# Surface biotinylation pull-down versus unlabelled control in human U-87 MG glioblastoma cells

U-87 MG is a widely used human glioblastoma cell line. Intact cells were labelled with Sulfo-NHS-SS-biotin, which cannot cross the plasma membrane, and the labelled membrane proteins were recovered from the Triton X-114 detergent phase on streptavidin resin. Unlabelled cells handled the same way reveal background binding to the resin.

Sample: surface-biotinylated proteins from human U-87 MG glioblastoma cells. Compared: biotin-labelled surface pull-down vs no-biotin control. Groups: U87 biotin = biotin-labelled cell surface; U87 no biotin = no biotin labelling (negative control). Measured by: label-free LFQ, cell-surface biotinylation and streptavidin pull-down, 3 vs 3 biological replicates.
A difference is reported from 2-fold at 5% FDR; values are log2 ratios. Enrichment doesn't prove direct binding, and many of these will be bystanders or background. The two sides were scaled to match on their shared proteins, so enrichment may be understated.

Of 646 proteins tested, 188 were enriched.

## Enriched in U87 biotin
- SLC3A2 [P08195] [+8.6, q=0.001]
- TFRC [P02786] [+8.2, q=0.02]
- ITGB1 [P05556] [+7.4, q=0.009]
- NT5E [P21589] [+7.2, q=0.01]
- HLA-A [P04439] [+6.7, q=0.01]
- MMP14 [P50281] [+6.7, q=0.01]
- CSPG4 [Q6UVK1] [+6.3, q=0.01]
- ENO1 [P06733] [+5.8, q=0.008]
- SLC1A5 [Q15758] [+5.8, q=0.01]
- YWHAQ [P27348] [+5.0, q=0.03]
- ATP1A1 [P05023] [+4.8, q=0.01]
- MYOF [Q9NZM1] [+4.8, q=0.01]
- PGAM1/PGAM4 [P18669] [+4.7, q=0.02]
- GNAI2 [P04899] [+4.7, q=0.04]
- STEAP3 [Q658P3] [+4.6, q=0.03]
- EEF2 [P13639] [+4.4, q=0.02]
- NAMPT [P43490] [+4.3, q=0.02]
- GAPDH [P04406] [+4.1, q=0.01]
- VAT1 [Q99536] [+4.1, q=0.03]
- ANXA1 [P04083] [+3.9, q=0.03]
- PHGDH [O43175] [+3.5, q=0.04]
- ACLY [P53396] [+3.4, q=0.05]

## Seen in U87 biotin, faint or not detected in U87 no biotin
- CD99 [P14209] [3/3 replicates]
- DCBLD2 [Q96PD2] [3/3 replicates]
- ITGA2 [P17301] [3/3 replicates]
- ITGAV [P06756] [3/3 replicates]
- HLA-C [P10321] [3/3 replicates]
- ALCAM [Q13740] [3/3 replicates]
- PTGFRN [Q9P2B2] [3/3 replicates]
- PGK1 [P00558] [3/3 replicates]
- TPBG [Q13641] [3/3 replicates]
- EGFR [P00533] [3/3 replicates]
- LDHA [P00338] [3/3 replicates]
- MPZL1 [O95297] [3/3 replicates]
- ESYT1 [Q9BSJ8] [3/3 replicates]
- DSG2 [Q14126] [3/3 replicates]
- SLC44A1 [Q8WWI5] [3/3 replicates]
- M6PR [P20645] [3/3 replicates]
- EPHA2 [P29317] [3/3 replicates]
- IGF2R [P11717] [3/3 replicates]
- MRC2 [Q9UBG0] [3/3 replicates]
- LDLR [P01130] [3/3 replicates]
- RTN4 [Q9NQC3] [3/3 replicates]
- ADAM10 [O14672] [3/3 replicates]
- PCMT1 [P22061] [3/3 replicates]
- TPI1 [P60174] [3/3 replicates]
- NECTIN2 [Q92692] [3/3 replicates]
- ATP1B3 [P54709] [3/3 replicates]
- PDIA3 [P30101] [3/3 replicates]
- DDR2 [Q16832] [3/3 replicates]
- GPD2 [P43304] [3/3 replicates]
- PARK7 [Q99497] [3/3 replicates]
- SLC39A14 [Q15043] [3/3 replicates]
- UGDH [O60701] [3/3 replicates]
- BTN2A1 [Q7KYR7] [3/3 replicates]
- ANXA11 [P50995] [3/3 replicates]
- FSCN1 [Q16658] [3/3 replicates]
- CPNE1 [Q99829] [3/3 replicates]
- PLXNA1 [Q9UIW2] [3/3 replicates]
- GMPS [P49915] [3/3 replicates]
- NIBAN2 [Q96TA1] [3/3 replicates]
- ADGRE5 [P48960] [3/3 replicates]
- GLIPR1 [P48060] [3/3 replicates]
- ENPP1 [P22413] [3/3 replicates]
- PDXDC1 [Q6P996] [3/3 replicates]
- TKT [P29401] [3/3 replicates]
- EIF5AL1/EIF5A/EIF5A2 [Q6IS14] [3/3 replicates]
- GSR [P00390] [3/3 replicates]
- HLA-B [P01889] [3/3 replicates]
- GANAB [Q14697] [3/3 replicates]
- PITRM1 [Q5JRX3] [3/3 replicates]
- MYADM [Q96S97] [3/3 replicates]
- AKR1C1/AKR1C3 [Q04828] [3/3 replicates]
- GNB1 [P62873] [3/3 replicates]
- NSDHL [Q15738] [3/3 replicates]
- NRP2 [O60462] [3/3 replicates]
- STMN1 [P16949] [3/3 replicates]
- COX4I1 [P13073] [3/3 replicates]
- NPTN [Q9Y639] [3/3 replicates]
- ITGA7 [Q13683] [3/3 replicates]
- TNFRSF10B [O14763] [3/3 replicates]
- SLC4A7 [Q9Y6M7] [3/3 replicates]
- TMED9 [Q9BVK6] [3/3 replicates]
- HDLBP [Q00341] [3/3 replicates]
- CD9 [P21926] [3/3 replicates]
- OPA1 [O60313] [3/3 replicates]
- EPDR1 [Q9UM22] [3/3 replicates]
- YARS1 [P54577] [3/3 replicates]
- AARS1 [P49588] [3/3 replicates]
- TBCB [Q99426] [3/3 replicates]
- AXL [P30530] [3/3 replicates]
- NECTIN3 [Q9NQS3] [3/3 replicates]
- SLC38A2 [Q96QD8] [3/3 replicates]
- RAB5C [P51148] [3/3 replicates]
- PLIN3 [O60664] [3/3 replicates]
- GDI2 [P50395] [3/3 replicates]
- CLMP [Q9H6B4] [3/3 replicates]
- NNT [Q13423] [3/3 replicates]
- PVR [P15151] [3/3 replicates]
- SLC30A1 [Q9Y6M5] [3/3 replicates]
- RHOG [P84095] [3/3 replicates]
- CTNNB1 [P35222] [3/3 replicates]
- HLA-H [P01893] [3/3 replicates]
- GSPT1 [P15170] [3/3 replicates]
- SLC12A4 [Q9UP95] [3/3 replicates]
- CCT5 [P48643] [3/3 replicates]
- IPO7 [O95373] [3/3 replicates]
- VLDLR [P98155] [3/3 replicates]
- PROCR [Q9UNN8] [3/3 replicates]
- YWHAE [P62258] [3/3 replicates]
- SIRPA [P78324] [3/3 replicates]
- RAB13 [P51153] [3/3 replicates]
- ATP2B4 [P23634] [3/3 replicates]
- LNPEP [Q9UIQ6] [3/3 replicates]
- TOR1AIP2 [Q8NFQ8] [3/3 replicates]
- B2M [P61769] [3/3 replicates]
- WARS1 [P23381] [3/3 replicates]
- TCP1 [P17987] [3/3 replicates]
- ECI2 [O75521] [3/3 replicates]
- SCCPDH [Q8NBX0] [3/3 replicates]
- DAG1 [Q14118] [3/3 replicates]
- ANO6 [Q4KMQ2] [3/3 replicates]
- CA9 [Q16790] [3/3 replicates]
- GART [P22102] [3/3 replicates]
- IPO5 [O00410] [3/3 replicates]
- TPM2 [P07951] [3/3 replicates]
- PNPO [Q9NVS9] [3/3 replicates]
- PRAF2 [O60831] [3/3 replicates]
- VAMP3 [Q15836] [3/3 replicates]
- RHOA [P61586] [3/3 replicates]
- MOB1A/MOB1B [Q9H8S9] [3/3 replicates]
- HMOX2 [P30519] [3/3 replicates]
- VASN [Q6EMK4] [3/3 replicates]
- EFHD2 [Q96C19] [3/3 replicates]
- LYST [Q99698] [3/3 replicates]
- SLC2A3/SLC2A14 [P11169] [3/3 replicates]
- TUBB2B [Q9BVA1] [3/3 replicates]
- SACM1L [Q9NTJ5] [3/3 replicates]
- HSDL2 [Q6YN16] [3/3 replicates]
- UBA1 [P22314] [3/3 replicates]
- CCT6A [P40227] [3/3 replicates]
- GNA13 [Q14344] [3/3 replicates]
- CACNA2D1 [P54289] [3/3 replicates]
- NDUFA13 [Q9P0J0] [3/3 replicates]
- XPO1 [O14980] [3/3 replicates]
- TAP1 [Q03518] [3/3 replicates]
- CD109 [Q6YHK3] [3/3 replicates]
- TMX3 [Q96JJ7] [3/3 replicates]
- RAP1B/RAP1BL [P61224] [3/3 replicates]
- TPP1 [O14773] [3/3 replicates]
- TMEM30A [Q9NV96] [3/3 replicates]
- LMAN1 [P49257] [3/3 replicates]
- NUDC [Q9Y266] [3/3 replicates]
- FAF2 [Q96CS3] [3/3 replicates]
- FAM234A [Q9H0X4] [3/3 replicates]
- LDHB [P07195] [3/3 replicates]
- MIF [P14174] [3/3 replicates]
- RAC1/RAC3 [P63000] [3/3 replicates]
- APOOL [Q6UXV4] [3/3 replicates]
- KCTD12 [Q96CX2] [3/3 replicates]
- TNPO1 [Q92973] [3/3 replicates]
- TMEM214 [Q6NUQ4] [3/3 replicates]
- DERL2 [Q9GZP9] [3/3 replicates]
- PCDH7 [O60245] [3/3 replicates]
- TMCO1 [Q9UM00] [3/3 replicates]
- ATP1B1 [P05026] [3/3 replicates]
- NFASC [O94856] [3/3 replicates]
- CD81 [P60033] [3/3 replicates]
- ANTXR1 [Q9H6X2] [3/3 replicates]
- POLE3 [Q9NRF9] [3/3 replicates]
- ACOT7 [O00154] [3/3 replicates]
- PTPRK [Q15262] [3/3 replicates]
- ACSL1 [P33121] [3/3 replicates]
- ACADVL [P49748] [3/3 replicates]
- NT5DC1 [Q5TFE4] [3/3 replicates]
- TNFRSF12A [Q9NP84] [3/3 replicates]
- COMT [P21964] [3/3 replicates]
- HSD17B4 [P51659] [3/3 replicates]
- SLC25A13 [Q9UJS0] [3/3 replicates]
- DNAJA1 [P31689] [3/3 replicates]
- SDHA [P31040] [3/3 replicates]
- ATP6V0D1 [P61421] [3/3 replicates]
- NPEPPS [P55786] [3/3 replicates]
- PGRMC1 [O00264] [3/3 replicates]
- CDK1 [P06493] [3/3 replicates]
- AKR1A1 [P14550] [3/3 replicates]
- FN3KRP [Q9HA64] [3/3 replicates]
- ZMPSTE24 [O75844] [3/3 replicates]

Most of the top-ranked proteins are classic plasma-membrane proteins: the amino-acid transporters SLC3A2 and SLC1A5, the transferrin receptor, integrin beta-1, the ecto-5'-nucleotidase NT5E (CD73), HLA-A, MMP14 and CSPG4. EGFR, CD99 and integrins alpha-2 and alpha-V were detected only after labelling. Several glycolytic enzymes (alpha-enolase, GAPDH, phosphoglycerate mutase, PGK1, LDHA) are also enriched; they are abundant intracellular proteins that commonly carry over in surface capture.